# LOC_Os12g35360 (Os12g0538900 protein), Oryza sativa

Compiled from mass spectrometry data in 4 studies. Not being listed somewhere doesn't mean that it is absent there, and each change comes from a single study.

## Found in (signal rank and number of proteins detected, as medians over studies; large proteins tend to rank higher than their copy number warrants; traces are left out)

* anther; rank 880 of 1700 (1 study)
* shoot (Oryza sativa with Rhizoctonia solani); rank 1400 of 4300 (1 study)
* shoot; rank 1400 of 4300 (1 study)
* leaf (Oryza sativa with Magnaporthe oryzae); rank 1100 of 2300 (1 study)
* leaf; rank 1500 of 4500 (2 studies, 1300 to 1800)